pncB2, Nicotinate phosphoribosyltransferase pncB2 in Mycobacterium tuberculosis

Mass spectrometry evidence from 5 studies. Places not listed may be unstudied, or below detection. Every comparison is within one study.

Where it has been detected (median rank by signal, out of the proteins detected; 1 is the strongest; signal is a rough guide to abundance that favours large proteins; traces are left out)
• cultured cells | #1300 of 2300 (4 studies, 1100 to 1600)

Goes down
• Mycobacterium tuberculosis H37Ra cells grown in 7H9 medium with OADC; corramycin (0.125x MIC, 5 d) vs DMSO: 1.7x (n=4)
• cell lysate of Mycobacterium tuberculosis clinical isolate S169 cultures; acid stress pH 4.5 vs pH 6.5: 4.3x (n=3)